**RPAP3 proximity partners in human Flp-In T-REx 293 cells under a starvation condition (BioID)**

RPAP3 fused to the biotin ligase BirA was expressed in human Flp-In T-REx 293 cells under a condition the study labels starvation. Biotinylated neighbours were captured on streptavidin and compared with captures from cells expressing BirA fused to EGFP under the same condition. RPAP3 is part of the R2TP/PAQosome chaperone, which works with HSP90 to assemble RNA polymerase II and other complexes.

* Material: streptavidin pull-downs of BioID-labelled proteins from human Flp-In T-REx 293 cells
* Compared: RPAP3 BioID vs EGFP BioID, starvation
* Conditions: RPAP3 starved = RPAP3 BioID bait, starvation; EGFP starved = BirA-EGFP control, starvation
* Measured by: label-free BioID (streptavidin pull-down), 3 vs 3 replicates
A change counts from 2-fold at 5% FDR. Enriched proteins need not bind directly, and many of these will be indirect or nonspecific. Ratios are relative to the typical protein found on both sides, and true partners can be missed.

Of 2330 proteins tested, 132 were enriched.

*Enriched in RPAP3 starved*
* DNAAF10, Dynein axonemal assembly factor 10 [Q96MX6]	520x, 3/3 agree
* UXT, Protein UXT [Q9UBK9]	440x, 3/3 agree
* RPAP3, RNA polymerase II-associated protein 3 [Q9H6T3]	330x, 3/3 agree
* ASDURF, ASNSD1 upstream open reading frame protein [L0R819]	120x, 3/3 agree
* PIH1D1, PIH1 domain containing 1 [M0QYF4]	110x, 3/3 agree
* PDRG1, p53 and DNA damage-regulated protein 1 [Q9NUG6]	76x, 3/3 agree
* URI1, Unconventional prefoldin RPB5 interactor 1 [O94763]	74x, 3/3 agree
* PFDN2, Prefoldin subunit 2 [Q9UHV9]	54x, 3/3 agree
* RPAP2, Putative RNA polymerase II subunit B1 CTD phosphatase RPAP2 [Q8IXW5]	44x, 3/3 agree
* RAP1GDS1, Rap1 GTPase-GDP dissociation stimulator 1 [P52306]	37x, 3/3 agree
* PFDN6, Prefoldin subunit 6 [O15212]	36x, 3/3 agree
* WDCP, WD repeat and coiled-coil-containing protein [Q9H6R7]	7.7x, 3/3 agree
* ARGLU1, Arginine and glutamate-rich protein 1 [Q9NWB6]	7.7x, 3/3 agree
* POLR1A, DNA-directed RNA polymerase [B7ZKR9]	6.8x, 3/3 agree
* PYCR2, Pyrroline-5-carboxylate reductase 2 [Q96C36]	6.6x, 3/3 agree
* SH3GLB2, Endophilin-B2 [Q9NR46]	6.2x, 3/3 agree
* USP19, Ubiquitin carboxyl-terminal hydrolase 19 [O94966]	5.1x, 3/3 agree
* POLR2A, DNA-directed RNA polymerase II subunit RPB1 [P24928]	5.1x, 3/3 agree
* SRSF7, Serine/arginine-rich splicing factor 7 [Q16629]	4.3x, 3/3 agree
* POLR2M, DNA-directed RNA polymerase II subunit GRINL1A [P0CAP2]	4.2x, 3/3 agree
* RUVBL2, RuvB-like 2 [Q9Y230]	4.2x, 3/3 agree
* POLR2E, DNA-directed RNA polymerases I, II, and III subunit RPABC1 [P19388]	4.1x, 3/3 agree
* EGLN1, Egl nine homolog 1 [Q9GZT9]	3.8x, 3/3 agree
* HECTD1, E3 ubiquitin-protein ligase HECTD1 [Q9ULT8]	3.6x, 3/3 agree
* PCNT, Pericentrin [O95613]	3.5x, 3/3 agree
* CLN6, Ceroid-lipofuscinosis neuronal protein 6 [Q9NWW5]	3.4x, 3/3 agree
* BAG2, BAG family molecular chaperone regulator 2 [O95816]	3.3x, 3/3 agree
* CENPV, Centromere protein V [Q7Z7K6]	3.3x, 3/3 agree
* EPPK1, Epiplakin [P58107]	3x, 3/3 agree
* POLR1B, DNA-directed RNA polymerase I subunit RPA2 [Q9H9Y6]	3x, 3/3 agree
* ACACA, Acetyl-CoA carboxylase 1 [Q13085]	3x, 3/3 agree
* TANGO6, Transport and Golgi organization protein 6 homolog [Q9C0B7]	3x, 3/3 agree
* GYS1, Glycogen [starch] synthase, muscle [P13807]	3x, 3/3 agree
* NDUFA8, NADH dehydrogenase [ubiquinone] 1 alpha subcomplex subunit 8 [P51970]	2.9x, 3/3 agree
* SRRM2, Serine/arginine repetitive matrix protein 2 [Q9UQ35]	2.9x, 3/3 agree
* MYH10, Myosin-10 [P35580]	2.8x, 3/3 agree
* POLR2H, DNA-directed RNA polymerases I, II, and III subunit RPABC3 [P52434]	2.7x, 3/3 agree
* DIMT1, Dimethyladenosine transferase [Q9UNQ2]	2.7x, 3/3 agree
* HSP90AB1, Heat shock protein HSP 90-beta [P08238]	2.7x, 3/3 agree
* HSPA1B/HSPA1A, Heat shock 70 kDa protein 1B [P0DMV9]	2.7x, 3/3 agree
* MYO1C, Unconventional myosin-Ic [O00159]	2.7x, 3/3 agree
* PFAS, Phosphoribosylformylglycinamidine synthase [O15067]	2.7x, 3/3 agree
* ABCB10, ATP-binding cassette sub-family B member 10, mitochondrial [Q9NRK6]	2.7x, 3/3 agree
* PTGR3, Prostaglandin reductase 3 [Q8N4Q0]	2.6x, 3/3 agree
* NME3, Nucleoside diphosphate kinase 3 [Q13232]	2.6x, 3/3 agree
* SLC25A10, Mitochondrial dicarboxylate carrier [Q9UBX3]	2.6x, 3/3 agree
* YBX1, Y-box-binding protein 1 [P67809]	2.6x, 3/3 agree
* CSTPP1, Centriolar satellite-associated tubulin polyglutamylase complex regulator 1 [Q9H6J7]	2.6x, 3/3 agree
* SLC25A1, Tricarboxylate transport protein, mitochondrial [P53007]	2.6x, 3/3 agree
* HSP90AA1, Heat shock protein HSP 90-alpha [P07900]	2.6x, 3/3 agree
* RB1CC1, RB1-inducible coiled-coil protein 1 [Q8TDY2]	2.5x, 3/3 agree
* KIF2C, Kinesin-like protein KIF2C [Q99661]	2.5x, 3/3 agree
* SMN1, Survival motor neuron protein [Q16637]	2.5x, 3/3 agree
* TUBB6, Tubulin beta-6 chain [Q9BUF5]	2.5x, 3/3 agree
* HSPA8, Heat shock cognate 71 kDa protein [P11142]	2.5x, 3/3 agree
* PGM2L1, Glucose 1,6-bisphosphate synthase [Q6PCE3]	2.5x, 3/3 agree
* POLR2B, DNA-directed RNA polymerase II subunit RPB2 [P30876]	2.4x, 3/3 agree
* COQ8A, Atypical kinase COQ8A, mitochondrial [Q8NI60]	2.4x, 3/3 agree
* SLC29A1, Equilibrative nucleoside transporter 1 [Q99808]	2.4x, 3/3 agree
* H2BC21/H2BC3/H2BC17/…, Histone H2B type 2-E [Q16778]	2.4x, 3/3 agree
* MPC2, Mitochondrial pyruvate carrier 2 [O95563]	2.4x, 3/3 agree
* RUVBL1, RuvB-like 1 [Q9Y265]	2.3x, 3/3 agree
* DHCR7, 7-dehydrocholesterol reductase [Q9UBM7]	2.3x, 3/3 agree
* H3-3A, Histone H3.3 [P84243]	2.3x, 3/3 agree
* MDN1, Midasin [Q9NU22]	2.3x, 3/3 agree
* VIM, Vimentin [P08670]	2.3x, 3/3 agree
* GPN1, GPN-loop GTPase 1 [Q9HCN4]	2.3x, 3/3 agree
* IDI1, Isopentenyl-diphosphate Delta-isomerase 1 [Q13907]	2.3x, 3/3 agree
* RBM34, RNA-binding protein 34 [P42696]	2.3x, 3/3 agree
* YY1AP1, YY1-associated protein 1 [Q9H869]	2.3x, 3/3 agree
* UBE3C, Ubiquitin-protein ligase E3C [Q15386]	2.3x, 3/3 agree
* KRT8, Keratin, type II cytoskeletal 8 [P05787]	2.3x, 3/3 agree
* GNB2, Guanine nucleotide-binding protein G(I)/G(S)/G(T) subunit beta-2 [P62879]	2.2x, 3/3 agree
* SUZ12, Polycomb protein SUZ12 [Q15022]	2.2x, 2/2 agree
* ASPH, Aspartyl/asparaginyl beta-hydroxylase [Q12797]	2.2x, 2/2 agree
* CEP192, Centrosomal protein of 192 kDa [Q8TEP8]	2.2x, 3/3 agree
* POLR2C, DNA-directed RNA polymerase II subunit RPB3 [P19387]	2.2x, 3/3 agree
* ATP5F1C, ATP synthase F(1) complex subunit gamma, mitochondrial [P36542]	2.2x, 3/3 agree
* CNBP, CCHC-type zinc finger nucleic acid binding protein [P62633]	2.2x, 3/3 agree
* CAPN2, Calpain-2 catalytic subunit [P17655]	2.2x, 3/3 agree
* ARL2, ADP-ribosylation factor-like protein 2 [P36404]	2.2x, 3/3 agree
* RCC1, Regulator of chromosome condensation [P18754]	2.2x, 3/3 agree
* SLC25A17, Peroxisomal membrane protein PMP34 [O43808]	2.2x, 3/3 agree
* JUP, Junction plakoglobin [P14923]	2.2x, 3/3 agree
* TP53, Cellular tumor antigen p53 [Q2XSC7]	2.2x, 3/3 agree
* AFG3L2, Mitochondrial inner membrane m-AAA protease component AFG3L2 [Q9Y4W6]	2.2x, 3/3 agree
* TK1, Thymidine kinase, cytosolic [P04183]	2.2x, 3/3 agree
* UHRF1, E3 ubiquitin-protein ligase UHRF1 [Q96T88]	2.2x, 3/3 agree
* RPL21, Large ribosomal subunit protein eL21 [P46778]	2.2x, 3/3 agree
* GTPBP4, GTP-binding protein 4 [Q9BZE4]	2.2x, 3/3 agree
* SRRM1, Serine/arginine repetitive matrix protein 1 [Q8IYB3]	2.2x, 3/3 agree
* GNPAT, Dihydroxyacetone phosphate acyltransferase [O15228]	2.2x, 3/3 agree
* H4C1, Histone H4 [P62805]	2.1x, 3/3 agree
* SRP14, Signal recognition particle 14 kDa protein [P37108]	2.1x, 3/3 agree
* TRMU, Mitochondrial tRNA-specific 2-thiouridylase 1 [O75648]	2.1x, 3/3 agree
* GAPDH, Glyceraldehyde-3-phosphate dehydrogenase [P04406]	2.1x, 3/3 agree
* PPIA, Peptidyl-prolyl cis-trans isomerase A [P62937]	2.1x, 3/3 agree
* POLR3A, DNA-directed RNA polymerase III subunit RPC1 [O14802]	2.1x, 3/3 agree
* PCCA, Propionyl-CoA carboxylase alpha chain, mitochondrial [P05165]	2.1x, 3/3 agree
* EIF2AK2, Interferon-induced, double-stranded RNA-activated protein kinase [P19525]	2.1x, 3/3 agree
* SRSF1, Serine/arginine-rich splicing factor 1 [Q07955]	2.1x, 3/3 agree
* DDX11/DDX11L8/DDX12P, ATP-dependent DNA helicase DDX11 [Q96FC9]	2.1x, 3/3 agree
* RAB12, Ras-related protein Rab-12 [Q6IQ22]	2.1x, 3/3 agree
* RAB9A, Ras-related protein Rab-9A [P51151]	2.1x, 3/3 agree
* RHOA, Transforming protein RhoA [P61586]	2.1x, 3/3 agree
* IDH3G, Isocitrate dehydrogenase [NAD] subunit gamma, mitochondrial [P51553]	2.1x, 3/3 agree
* RBBP9, Serine hydrolase RBBP9 [O75884]	2.1x, 3/3 agree
* MCM7, DNA replication licensing factor MCM7 [P33993]	2.1x, 3/3 agree
* PELO, Protein pelota homolog [Q9BRX2]	2x, 3/3 agree
* LBR, Delta(14)-sterol reductase LBR [Q14739]	2x, 3/3 agree
* PYGB, Glycogen phosphorylase, brain form [P11216]	2x, 3/3 agree
* DYNLT1, Dynein light chain Tctex-type 1 [P63172]	2x, 3/3 agree
* DHX33, ATP-dependent RNA helicase DHX33 [Q9H6R0]	2x, 3/3 agree
* B4DZQ5, Serine/threonine-protein kinase PRP4 homolog	2x, 3/3 agree
* RAD50, DNA repair protein RAD50 [Q92878]	2x, 3/3 agree
* TUBB4B, Tubulin beta-4B chain [P68371]	2x, 3/3 agree
* ALG6, Dolichyl pyrophosphate Man9GlcNAc2 alpha-1,3-glucosyltransferase [Q9Y672]	2x, 3/3 agree
* MCM5, DNA replication licensing factor MCM5 [P33992]	2x, 3/3 agree

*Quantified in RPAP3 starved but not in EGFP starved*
* PIGK, GPI-anchor transamidase [Q92643]	3/3 replicates
* RPL35, Large ribosomal subunit protein uL29 [P42766]	3/3 replicates
* RPL29, Large ribosomal subunit protein eL29 [P47914]	3/3 replicates
* RNF213, E3 ubiquitin-protein ligase RNF213 [Q63HN8]	3/3 replicates
* PTGES3, Prostaglandin E synthase 3 [Q15185]	3/3 replicates
* SMPD4, Sphingomyelin phosphodiesterase 4 [Q9NXE4]	3/3 replicates
* FH, Fumarate hydratase, mitochondrial [P07954]	3/3 replicates
* CFAP298, Cilia- and flagella-associated protein 298 [P57076]	3/3 replicates
* TTI2, TELO2-interacting protein 2 [Q6NXR4]	3/3 replicates
* UTP25, U3 small nucleolar RNA-associated protein 25 homolog [Q68CQ4]	3/3 replicates
* PYCR1, Pyrroline-5-carboxylate reductase 1, mitochondrial [P32322]	3/3 replicates
* MOV10, Helicase MOV-10 [Q9HCE1]	3/3 replicates
* ARFGEF3, Brefeldin A-inhibited guanine nucleotide-exchange protein 3 [Q5TH69]	3/3 replicates
* FAR1, Fatty acyl-CoA reductase 1 [Q8WVX9]	3/3 replicates

PAQosome subunits lead the enrichment, including DNAAF10, UXT, PIH1D1, PDRG1, URI1, PFDN2, PFDN6, ASDURF and RUVBL2. RNA polymerase subunits POLR2A, POLR2E, POLR2M and POLR1A are also enriched. RPAP3 itself is the overexpressed bait.